**SRSF7-GFP interactome in human MDA-MB-231 triple-negative breast cancer cells: GFP-Trap pull-down against GFP alone**

SRSF7 is a serine/arginine-rich (SR) splicing factor that helps assemble the spliceosome and shuttles between nuclear speckles and sites of transcription. Human MDA-MB-231 triple-negative breast cancer cells carried a bacterial artificial chromosome encoding SRSF7 tagged with GFP at its C-terminus under its own regulatory elements. These cells were mock-treated with 0.1% DMSO, and SRSF7-GFP was captured on GFP-Trap beads. Untreated cells expressing GFP alone, pulled down on the same beads, serve as the background control, so proteins enriched with the bait are candidate SRSF7 partners.

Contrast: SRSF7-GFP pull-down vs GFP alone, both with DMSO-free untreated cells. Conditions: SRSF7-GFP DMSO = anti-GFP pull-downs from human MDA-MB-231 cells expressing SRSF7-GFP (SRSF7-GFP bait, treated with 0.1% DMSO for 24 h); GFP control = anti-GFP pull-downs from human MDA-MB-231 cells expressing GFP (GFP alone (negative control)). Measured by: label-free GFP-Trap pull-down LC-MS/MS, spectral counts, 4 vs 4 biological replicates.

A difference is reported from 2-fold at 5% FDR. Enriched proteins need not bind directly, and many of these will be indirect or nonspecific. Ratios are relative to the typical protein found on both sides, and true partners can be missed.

Of 2138 proteins compared, 238 were enriched.

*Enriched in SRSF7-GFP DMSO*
Gene name,Protein id,Name,Fold,Replicates agreeing
SETD2,Q9BYW2,Histone-lysine N-methyltransferase SETD2,36-fold,4/4
CRNKL1,Q9BZJ0,Crooked neck-like protein 1,33-fold,4/4
CDC40,O60508,Pre-mRNA-processing factor 17,31-fold,4/4
SRSF1,Q07955,Serine/arginine-rich splicing factor 1,27-fold,4/4
DHX30,Q7L2E3,ATP-dependent RNA helicase DHX30,21-fold,4/4
AQR,O60306,RNA helicase aquarius,19-fold,4/4
SNRPF,P62306,Small nuclear ribonucleoprotein F,18-fold,4/4
SNRPA,P09012,U1 small nuclear ribonucleoprotein A,18-fold,4/4
DDX50,Q9BQ39,ATP-dependent RNA helicase DDX50,17-fold,4/4
XAB2,Q9HCS7,Pre-mRNA-splicing factor SYF1,17-fold,4/4
CHD2/CHD9/CHD6/…,O14647,Chromodomain-helicase-DNA-binding protein 2,16-fold,4/4
POLR2A,P24928,DNA-directed RNA polymerase II subunit RPB1,16-fold,4/4
GEMIN4,P57678,Gem-associated protein 4,16-fold,4/4
CCDC12,Q8WUD4,Coiled-coil domain-containing protein 12,15-fold,4/4
TASOR,Q9UK61,Protein TASOR,15-fold,4/4
SRSF9,Q13242,Serine/arginine-rich splicing factor 9,14-fold,4/4
ZC3H13,Q5T200,Zinc finger CCCH domain-containing protein 13,14-fold,4/4
DDX42,Q86XP3,ATP-dependent RNA helicase DDX42,14-fold,4/4
SON,P18583,Protein SON,13-fold,4/4
SLTM,Q9NWH9,SAFB-like transcription modulator,13-fold,4/4
SCAF1,Q9H7N4,"Splicing factor, arginine/serine-rich 19",12-fold,4/4
RBM12B,Q8IXT5,RNA-binding protein 12B,12-fold,4/4
RPL7,P18124,Large ribosomal subunit protein uL30,12-fold,4/4
CDK11B/PTK6/CDK11A,P21127,Cyclin-dependent kinase 11B,11-fold,4/4
BUD13,Q9BRD0,BUD13 homolog,11-fold,4/4
PPIG,Q13427,Peptidyl-prolyl cis-trans isomerase G,11-fold,4/4
CWC22,Q9HCG8,Pre-mRNA-splicing factor CWC22 homolog,11-fold,4/4
BCAS2,O75934,Pre-mRNA-splicing factor SPF27,11-fold,4/4
CACTIN,Q8WUQ7,Splicing factor Cactin,11-fold,4/4
TRA2B,P62995,Transformer-2 protein homolog beta,10-fold,4/4
SRSF7,Q16629,Serine/arginine-rich splicing factor 7,10-fold,4/4
MRPS5,P82675,Small ribosomal subunit protein uS5m,10-fold,4/4
MRPL21,Q7Z2W9,Large ribosomal subunit protein bL21m,9.9-fold,4/4
MFAP1,P55081,Microfibrillar-associated protein 1,9.9-fold,4/4
CCAR1,Q8IX12,Cell division cycle and apoptosis regulator protein 1,9.7-fold,4/4
POLR2B,P30876,DNA-directed RNA polymerase II subunit RPB2,9.5-fold,4/4
DDX23,Q9BUQ8,Probable ATP-dependent RNA helicase DDX23,9.4-fold,4/4
PPIL3,Q9H2H8,Peptidyl-prolyl cis-trans isomerase-like 3,9.4-fold,4/4
TRA2A,Q13595,Transformer-2 protein homolog alpha,9.2-fold,4/4
SRSF4,Q08170,Serine/arginine-rich splicing factor 4,9.2-fold,4/4
MRPL28,Q13084,Large ribosomal subunit protein bL28m,9.2-fold,4/4
PLRG1,O43660,Pleiotropic regulator 1,9-fold,4/4
ZNF638,Q14966,Zinc finger protein 638,9-fold,4/4
RBBP6,Q7Z6E9,E3 ubiquitin-protein ligase RBBP6,9-fold,4/4
CCDC9,Q9Y3X0,Coiled-coil domain-containing protein 9,8.9-fold,4/4
PPHLN1,Q8NEY8,Periphilin-1,8.9-fold,4/4
SREK1,Q8WXA9,Splicing regulatory glutamine/lysine-rich protein 1,8.7-fold,4/4
SNRPD1,P62314,Small nuclear ribonucleoprotein Sm D1,8.7-fold,4/4
DDX41,Q9UJV9,Probable ATP-dependent RNA helicase DDX41,8.7-fold,4/4
DDX54,Q8TDD1,ATP-dependent RNA helicase DDX54,8.6-fold,4/4
YTHDC1,Q96MU7,YTH domain-containing protein 1,8.2-fold,4/4
MRPL45,Q9BRJ2,Large ribosomal subunit protein mL45,8.1-fold,4/4
MRPL49,Q13405,Large ribosomal subunit protein mL49,7.9-fold,4/4
GADD45GIP1,Q8TAE8,Large ribosomal subunit protein mL64,7.9-fold,4/4
RBMX2,Q9Y388,"RNA-binding motif protein, X-linked 2",7.9-fold,4/4
CDC5L,Q99459,Cell division cycle 5-like protein,7.9-fold,4/4
MRPL9,Q9BYD2,Large ribosomal subunit protein bL9m,7.7-fold,4/4
PRPF38A,Q8NAV1,Pre-mRNA-splicing factor 38A,7.7-fold,4/4
PDCD11,Q14690,Protein RRP5 homolog,7.6-fold,4/4
MRPL50,Q8N5N7,Large ribosomal subunit protein mL50,7.6-fold,4/4
RPL32,P62910,Large ribosomal subunit protein eL32,7.5-fold,4/4
MRPS15,P82914,Small ribosomal subunit protein uS15m,7.5-fold,4/4
BCLAF1,Q9NYF8,Bcl-2-associated transcription factor 1,7.5-fold,4/4
DDX20,Q9UHI6,Probable ATP-dependent RNA helicase DDX20,7.5-fold,4/4
TAF15,Q92804,TATA-binding protein-associated factor 2N,7.4-fold,4/4
SRSF2,Q01130,Serine/arginine-rich splicing factor 2,7.4-fold,4/4
PABPN1,Q86U42,Polyadenylate-binding protein 2,7.2-fold,4/4
CCDC9B,Q6ZUT6,Coiled-coil domain-containing protein 9B,7.1-fold,4/4
SRSF6,Q13247,Serine/arginine-rich splicing factor 6,7.1-fold,4/4
FIP1L1,Q6UN15,Pre-mRNA 3'-end-processing factor FIP1,7-fold,4/4
LUC7L3,O95232,Luc7-like protein 3,6.7-fold,4/4
RBM15,Q96T37,RNA-binding protein 15,6.6-fold,4/4
SUPT6H,Q7KZ85,Transcription elongation factor SPT6,6.6-fold,4/4
PRP4K,Q13523,Serine/threonine-protein kinase PRP4 homolog,6.6-fold,4/4
USP39,Q53GS9,Ubiquitin carboxyl-terminal hydrolase 39,6.4-fold,4/4
SYF2,O95926,Pre-mRNA-splicing factor SYF2,6.4-fold,4/4
PRPF4,O43172,U4/U6 small nuclear ribonucleoprotein Prp4,6.3-fold,4/4
LUC7L,Q9NQ29,Putative RNA-binding protein Luc7-like 1,6.3-fold,4/4
HNRNPUL1,Q9BUJ2,Heterogeneous nuclear ribonucleoprotein U-like protein 1,6.2-fold,4/4
SAP18,O00422,Histone deacetylase complex subunit SAP18,6.2-fold,4/4
MRPS6,P82932,Small ribosomal subunit protein bS6m,5.9-fold,4/4
HNRNPUL2,Q1KMD3,Heterogeneous nuclear ribonucleoprotein U-like protein 2,5.9-fold,4/4
SNRPGP15/SNRPG,A8MWD9,Putative small nuclear ribonucleoprotein G-like protein 15,5.9-fold,4/4
SF3A1,Q15459,Splicing factor 3A subunit 1,5.9-fold,4/4
CPSF7,Q8N684,Cleavage and polyadenylation specificity factor subunit 7,5.8-fold,4/4
SMU1,Q2TAY7,WD40 repeat-containing protein SMU1,5.8-fold,4/4
BUD31,P41223,Protein BUD31 homolog,5.7-fold,4/4
SRPK1/SRPK3,Q96SB4,SRSF protein kinase 1,5.6-fold,4/4
YBX1/YBX2,P67809,Y-box-binding protein 1,5.6-fold,4/4
DDX27,Q96GQ7,Probable ATP-dependent RNA helicase DDX27,5.6-fold,4/4
MRPL24,Q96A35,Large ribosomal subunit protein uL24m,5.5-fold,4/4
CDK14/CDK4/CDK6/…,O94921,Cyclin-dependent kinase 14,5.5-fold,4/4
CPSF1,Q10570,Cleavage and polyadenylation specificity factor subunit 1,5.5-fold,4/4
TOE1,Q96GM8,Target of EGR1 protein 1,5.5-fold,4/4
MRPL1,Q9BYD6,Large ribosomal subunit protein uL1m,5.4-fold,4/4
IK,Q13123,Protein Red,5.4-fold,4/4
MRPS33,Q9Y291,Small ribosomal subunit protein mS33,5.3-fold,4/4
MRPL15,Q9P015,Large ribosomal subunit protein uL15m,5.3-fold,4/4
PRPF6,O94906,Pre-mRNA-processing factor 6,5.2-fold,4/4
LUC7L2,Q9Y383,Putative RNA-binding protein Luc7-like 2,5.2-fold,4/4
MRPS28,Q9Y2Q9,Small ribosomal subunit protein bS1m,5-fold,4/4
SCAF11,Q99590,Protein SCAF11,5-fold,4/4
PNN,Q9H307,Pinin,4.9-fold,4/4
MRPL20,Q9BYC9,Large ribosomal subunit protein bL20m,4.8-fold,4/4
RPL7A,P62424,Large ribosomal subunit protein eL8,4.7-fold,4/4
MRPL22,Q9NWU5,Large ribosomal subunit protein uL22m,4.7-fold,4/4
SAFB,Q15424,Scaffold attachment factor B1,4.7-fold,4/4
DDX21,Q9NR30,Nucleolar RNA helicase 2,4.7-fold,4/4
RPL6,Q02878,Large ribosomal subunit protein eL6,4.6-fold,4/4
SRRT,Q9BXP5,Serrate RNA effector molecule homolog,4.6-fold,4/4
RBMXL2/RBMX,O75526,"RNA-binding motif protein, X-linked-like-2",4.5-fold,4/4
CAVIN1,Q6NZI2,Caveolae-associated protein 1,4.5-fold,4/4
ZNF326,Q5BKZ1,DBIRD complex subunit ZNF326,4.5-fold,4/4
MRPS25,P82663,Small ribosomal subunit protein mS25,4.5-fold,4/4
RNPS1,Q15287,RNA-binding protein with serine-rich domain 1,4.4-fold,4/4
MRPL27,Q9P0M9,Large ribosomal subunit protein bL27m,4.4-fold,4/4
ZCCHC8,Q6NZY4,Zinc finger CCHC domain-containing protein 8,4.4-fold,4/4
RBM8A,Q9Y5S9,RNA-binding protein 8A,4.4-fold,4/4
ACIN1,Q9UKV3,Apoptotic chromatin condensation inducer in the nucleus,4.4-fold,4/4
SAP30BP,Q9UHR5,SAP30-binding protein,4.4-fold,4/4
NUDT21,O43809,Cleavage and polyadenylation specificity factor subunit 5,4.3-fold,4/4
MRPS7,Q9Y2R9,Small ribosomal subunit protein uS7m,4.3-fold,4/4
THRAP3,Q9Y2W1,Thyroid hormone receptor-associated protein 3,4.2-fold,4/4
SNRPE,P62304,Small nuclear ribonucleoprotein E,4.2-fold,4/4
RBM25,P49756,RNA-binding protein 25,4.2-fold,4/4
SNRNP70,P08621,U1 small nuclear ribonucleoprotein 70 kDa,4.1-fold,4/4
PUF60,Q9UHX1,Poly(U)-binding-splicing factor PUF60,4.1-fold,4/4
SNRNP40,Q96DI7,U5 small nuclear ribonucleoprotein 40 kDa protein,4.1-fold,4/4
ZNF804B/ZNF804A/GPATCH8,A4D1E1,Zinc finger protein 804B,4-fold,4/4
ZMYND11,Q15326,Zinc finger MYND domain-containing protein 11,4-fold,4/4
SNRNP200,O75643,U5 small nuclear ribonucleoprotein 200 kDa helicase,3.9-fold,4/4
MRPS31,Q92665,Small ribosomal subunit protein mS31,3.9-fold,4/4
SRRM2,Q9UQ35,Serine/arginine repetitive matrix protein 2,3.9-fold,4/4
CDK13,Q14004,Cyclin-dependent kinase 13,3.8-fold,4/4
PGAM5,Q96HS1,"Serine/threonine-protein phosphatase PGAM5, mitochondrial",3.8-fold,4/4
MRPL44,Q9H9J2,Large ribosomal subunit protein mL44,3.8-fold,4/4
SART1,O43290,U4/U6.U5 tri-snRNP-associated protein 1,3.8-fold,4/4
EIF3A,Q14152,Eukaryotic translation initiation factor 3 subunit A,3.8-fold,4/4
SCAF4,O95104,SR-related and CTD-associated factor 4,3.7-fold,4/4
MRPL13,Q9BYD1,Large ribosomal subunit protein uL13m,3.7-fold,4/4
ZC3H18,Q86VM9,Zinc finger CCCH domain-containing protein 18,3.7-fold,4/4
SRSF10/SRSF12,O75494,Serine/arginine-rich splicing factor 10,3.7-fold,4/4
SAFB2,Q14151,Scaffold attachment factor B2,3.6-fold,4/4
RBM7,Q9Y580,RNA-binding protein 7,3.6-fold,4/4
DDX46,Q7L014,Probable ATP-dependent RNA helicase DDX46,3.6-fold,4/4
MRPL38,Q96DV4,Large ribosomal subunit protein mL38,3.6-fold,4/4
ZC3H14,Q6PJT7,Zinc finger CCCH domain-containing protein 14,3.4-fold,4/4
MRPL37,Q9BZE1,Large ribosomal subunit protein mL37,3.4-fold,4/4
MRPL4,Q9BYD3,Large ribosomal subunit protein uL4m,3.4-fold,4/4
MRPS23,Q9Y3D9,Small ribosomal subunit protein mS23,3.4-fold,4/4
ERH,P84090,Enhancer of rudimentary homolog,3.4-fold,4/4
U2AF2,P26368,Splicing factor U2AF 65 kDa subunit,3.4-fold,4/4
HNRNPDL,O14979,Heterogeneous nuclear ribonucleoprotein D-like,3.3-fold,4/4
BAZ1B,Q9UIG0,Tyrosine-protein kinase BAZ1B,3.3-fold,4/4
POLR2H,P52434,"DNA-directed RNA polymerases I, II, and III subunit RPABC3",3.3-fold,4/4
MRPS18B,Q9Y676,Small ribosomal subunit protein mS40,3.3-fold,4/4
RPL15,P61313,Large ribosomal subunit protein eL15,3.2-fold,4/4
EIF4A3,P38919,Eukaryotic initiation factor 4A-III,3.2-fold,4/4
DDX24,Q9GZR7,ATP-dependent RNA helicase DDX24,3.2-fold,4/4
MRPS2,Q9Y399,Small ribosomal subunit protein uS2m,3.2-fold,4/4
PTCD3,Q96EY7,Small ribosomal subunit protein mS39,3.1-fold,4/4
MAGOH,P61326,Protein mago nashi homolog,3.1-fold,4/4
SRSF11,Q05519,Serine/arginine-rich splicing factor 11,3.1-fold,4/4
MRPL17,Q9NRX2,Large ribosomal subunit protein bL17m,3.1-fold,4/4
POLR2E,P19388,"DNA-directed RNA polymerases I, II, and III subunit RPABC1",3.1-fold,4/4
RPL10A,P62906,Large ribosomal subunit protein uL1,3.1-fold,4/4
SRSF3,P84103,Serine/arginine-rich splicing factor 3,3.1-fold,4/4
SNRPB,P14678,Small nuclear ribonucleoprotein-associated proteins B and B',3-fold,4/4
PRPF8,Q6P2Q9,Pre-mRNA-processing-splicing factor 8,2.9-fold,4/4
DDX39B,Q13838,Spliceosome RNA helicase DDX39B,2.9-fold,4/4
MRPS27,Q92552,Small ribosomal subunit protein mS27,2.9-fold,4/4
MRPS34,P82930,Small ribosomal subunit protein mS34,2.9-fold,4/4
SNRPD2,P62316,Small nuclear ribonucleoprotein Sm D2,2.9-fold,4/4
RPL5,P46777,Large ribosomal subunit protein uL18,2.9-fold,4/4
PRPF19,Q9UMS4,Pre-mRNA-processing factor 19,2.8-fold,4/4
EFTUD2,Q15029,116 kDa U5 small nuclear ribonucleoprotein component,2.8-fold,4/4
RALY,Q9UKM9,RNA-binding protein Raly,2.7-fold,4/4
MRPL47,Q9HD33,Large ribosomal subunit protein uL29m,2.7-fold,4/4
RPL13A/RPL13AP3,P40429,Large ribosomal subunit protein uL13,2.7-fold,4/4
MRPL3,P09001,Large ribosomal subunit protein uL3m,2.7-fold,4/4
WDR33,Q9C0J8,pre-mRNA 3' end processing protein WDR33,2.7-fold,4/4
CTCF/CTCFL,P49711,Transcriptional repressor CTCF,2.6-fold,4/4
HNRNPA0,Q13151,Heterogeneous nuclear ribonucleoprotein A0,2.6-fold,4/4
DAP3,P51398,Small ribosomal subunit protein mS29,2.6-fold,4/4
PHF3,Q92576,PHD finger protein 3,2.6-fold,4/4
NCBP1,Q09161,Nuclear cap-binding protein subunit 1,2.6-fold,4/4
SF3B1,O75533,Splicing factor 3B subunit 1,2.5-fold,4/4
RBM39,Q14498,RNA-binding protein 39,2.5-fold,4/4
MRPS35,P82673,Small ribosomal subunit protein mS35,2.4-fold,4/4
MTREX,P42285,Exosome RNA helicase MTR4,2.4-fold,4/4
SF3B2,Q13435,Splicing factor 3B subunit 2,2.3-fold,4/4
SF3A3,Q12874,Splicing factor 3A subunit 3,2.3-fold,4/4
RPL3/RPL3L,P39023,Large ribosomal subunit protein uL3,2.2-fold,4/4
HNRNPR,O43390,Heterogeneous nuclear ribonucleoprotein R,2.2-fold,4/4
SNW1,Q13573,SNW domain-containing protein 1,2.2-fold,4/4
SF3B3,Q15393,Splicing factor 3B subunit 3,2.1-fold,4/4
PRPF40A,O75400,Pre-mRNA-processing factor 40 homolog A,2.1-fold,4/4
MVP,Q14764,Major vault protein,2.1-fold,4/4
HNRNPCL2/HNRNPCL3/HNRNPCL1/…,B2RXH8,Heterogeneous nuclear ribonucleoprotein C-like 2,2-fold,4/4
HNRNPA2B1,P22626,Heterogeneous nuclear ribonucleoproteins A2/B1,2-fold,4/4
HNRNPM,P52272,Heterogeneous nuclear ribonucleoprotein M,2-fold,4/4

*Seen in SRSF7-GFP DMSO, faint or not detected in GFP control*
Gene,Protein id,Protein,Replicates detected
DHX8,Q14562,ATP-dependent RNA helicase DHX8,4/4
NCOA5,Q9HCD5,Nuclear receptor coactivator 5,4/4
PHRF1,Q9P1Y6,PHD and RING finger domain-containing protein 1,4/4
SPEN,Q96T58,Msx2-interacting protein,4/4
AKAP17A,Q02040,A-kinase anchor protein 17A,4/4
CPSF6,Q16630,Cleavage and polyadenylation specificity factor subunit 6,4/4
CLK3,P49761,Dual specificity protein kinase CLK3,4/4
CLK1,P49759,Dual specificity protein kinase CLK1,4/4
RBM15B,Q8NDT2,Putative RNA-binding protein 15B,4/4
GPATCH1,Q9BRR8,G patch domain-containing protein 1,4/4
FYTTD1,Q96QD9,UAP56-interacting factor,4/4
NCBP3,Q53F19,Nuclear cap-binding protein subunit 3,4/4
POLR2C,P19387,DNA-directed RNA polymerase II subunit RPB3,4/4
PAXBP1,Q9Y5B6,PAX3- and PAX7-binding protein 1,4/4
SLU7,O95391,Pre-mRNA-splicing factor SLU7,4/4
VIRMA,Q69YN4,Protein virilizer homolog,4/4
DHX35,Q9H5Z1,Probable ATP-dependent RNA helicase DHX35,4/4
MOV10,Q9HCE1,Helicase MOV-10,4/4
PPIE,Q9UNP9,Peptidyl-prolyl cis-trans isomerase E,4/4
CLK2,P49760,Dual specificity protein kinase CLK2,4/4
SNIP1,Q8TAD8,Smad nuclear-interacting protein 1,4/4
PRPF3,O43395,U4/U6 small nuclear ribonucleoprotein Prp3,4/4
ESS2,Q96DF8,Splicing factor ESS-2 homolog,4/4
TFIP11,Q9UBB9,Tuftelin-interacting protein 11,4/4
CCNL1,Q9UK58,Cyclin-L1,4/4
USP42,Q9H9J4,Ubiquitin carboxyl-terminal hydrolase 42,4/4
CHD1,O14646,Chromodomain-helicase-DNA-binding protein 1,4/4
SRSF5,Q13243,Serine/arginine-rich splicing factor 5,4/4
ISY1,Q9ULR0,Pre-mRNA-splicing factor ISY1 homolog,4/4
RBM6,P78332,RNA-binding protein 6,4/4
YBX3,P16989,Y-box-binding protein 3,4/4
CLK4,Q9HAZ1,Dual specificity protein kinase CLK4,4/4
MRPL43,Q8N983,Large ribosomal subunit protein mL43,4/4
WWP2,O00308,NEDD4-like E3 ubiquitin-protein ligase WWP2,4/4
AKAP8L,Q9ULX6,A-kinase anchor protein 8-like,4/4
DHX16,O60231,Pre-mRNA-splicing factor ATP-dependent RNA helicase DHX16,4/4
WDR83,Q9BRX9,WD repeat domain-containing protein 83,4/4

Proteins enriched with SRSF7 are dominated by splicing machinery: other SR proteins (SRSF1, SRSF9), U1 snRNP proteins (SNRPA), Sm proteins (SNRPF) and components of the Prp19-associated complex (CRNKL1, XAB2, AQR, CDC40, CCDC12). RNA polymerase II subunits (POLR2A, POLR2C) and the SR-protein kinases CLK1, CLK3 and CLK4 were also detected with the bait but not in the GFP-only control. Some partners, such as ribosomal proteins, may be bridged by RNA rather than bound directly.